== Drosophila melanogaster CG4968 Ubiquitin thioesterase otubain-like ==

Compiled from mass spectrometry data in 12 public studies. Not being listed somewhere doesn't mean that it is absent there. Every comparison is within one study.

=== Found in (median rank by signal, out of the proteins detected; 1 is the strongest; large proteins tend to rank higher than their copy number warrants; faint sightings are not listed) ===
testis	no. 620 of 5700 (1 study)
preblastoderm embryo extract	no. 450 of 2500 (1 study)
S2R+ cells	no. 1000 of 4200 (1 study)
prepupa	no. 2300 of 6900 (1 study)
whole body	no. 2000 of 4900 (2 studies, 1500 to 2400)
head	no. 2100 of 5300 (3 studies, 830 to 2900)
larva	no. 3100 of 5100 (2 studies, 2700 to 3500)

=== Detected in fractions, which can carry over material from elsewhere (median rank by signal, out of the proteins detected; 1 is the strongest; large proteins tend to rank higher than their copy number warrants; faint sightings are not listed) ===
L2-4 cells, cytoplasm	no. 740 of 3300 (1 study)
S2 cells, lipid droplets	no. 1100 of 4100 (1 study)

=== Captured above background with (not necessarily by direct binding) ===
GFP-Muskelin pull-down vs non-transgenic control pull-down [anti-GFP pull-downs from 0-2 hour old Drosophila melanogaster embryos]: quantified only in GFP-Muskelin (n=2)